PRKAR2A – cAMP-dependent protein kinase type II-alpha regulatory subunit in Felis catus

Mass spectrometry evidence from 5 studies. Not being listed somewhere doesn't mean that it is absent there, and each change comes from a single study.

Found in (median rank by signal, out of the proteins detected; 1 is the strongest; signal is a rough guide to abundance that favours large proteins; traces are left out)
• renal medulla | no. 280 of 2400 (1 study)
• brain | no. 220 of 1300 (1 study)
• renal cortex | no. 370 of 2600 (1 study)
• heart | no. 250 of 530 (1 study)
• skeletal muscle | no. 510 of 2100 (1 study)
• connective tissue | no. 890 of 1800 (1 study)
• oocytes | no. 2200 of 3200 (1 study)